== Metabolite changes in Plasmodium falciparum 3D7-infected red blood cells after MMV652103 treatment ==

Trophozoite-stage Plasmodium falciparum 3D7 in human red blood cells were magnetically purified and treated for 2.5 hours with the antimalarial candidate MMV652103 at ten times its IC50, then compared with untreated infected cells. Metabolites were extracted in cold methanol and measured by reversed-phase UHPLC-MS in negative mode. Extracts contain both parasite and host red-cell metabolites.

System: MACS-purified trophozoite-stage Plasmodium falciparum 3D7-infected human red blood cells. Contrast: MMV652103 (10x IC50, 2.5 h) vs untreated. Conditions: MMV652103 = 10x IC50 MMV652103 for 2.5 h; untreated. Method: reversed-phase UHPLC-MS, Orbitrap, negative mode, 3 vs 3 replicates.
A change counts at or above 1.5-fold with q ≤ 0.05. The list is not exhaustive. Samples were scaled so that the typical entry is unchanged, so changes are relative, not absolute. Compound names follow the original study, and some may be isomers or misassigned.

Of 171 compounds compared, none was higher and 5 lower in “MMV652103” than in “untreated”.

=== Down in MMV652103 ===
compound,fold
His-Val-Asp-Asp,7x
Asp-Leu-His,3.2x
Asp-Leu-Ser,2.5x
Pro-Thr-Thr,2.4x
Pro-Asp,1.7x

The changes that pass the test are all decreases in short peptides, and several of them, including Asp-Leu-His, Asp-Leu-Ser, Pro-Thr-Thr and Pro-Asp, match stretches of human haemoglobin. This points to reduced production of haemoglobin digestion products by the parasite during the short treatment. Another compound in the same experiment lowers the same peptides, so the effect may be shared by drugs that stress the parasite, rather than being specific to this one.